Title: eccB1 (ESX-1 secretion system ATPase EccB1) in Mycobacterium tuberculosis

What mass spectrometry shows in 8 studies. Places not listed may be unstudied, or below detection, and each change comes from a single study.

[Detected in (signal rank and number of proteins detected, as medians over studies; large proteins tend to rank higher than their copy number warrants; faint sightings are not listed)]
cultured cells | #710 of 2500 (7 studies, 330 to 950)

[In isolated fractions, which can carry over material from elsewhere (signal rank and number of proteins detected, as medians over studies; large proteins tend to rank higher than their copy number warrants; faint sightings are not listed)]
cultured cells, culture medium | #190 of 730 (1 study)

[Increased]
Mycobacterium tuberculosis H37Ra cells grown in 7H9 medium with OADC; corramycin (0.125x MIC, 5 d) vs DMSO: 1.5× (n=4)